# NCU07735 Grp1p in Neurospora crassa

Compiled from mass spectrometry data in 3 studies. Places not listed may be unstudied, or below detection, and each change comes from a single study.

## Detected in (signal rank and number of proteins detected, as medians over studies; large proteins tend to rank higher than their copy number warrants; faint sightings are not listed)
mycelium; rank 180 of 3600 (1 study)
conidia; rank 270 of 3600 (1 study)
cultured cells; rank 280 of 3200 (2 studies, 180 to 380)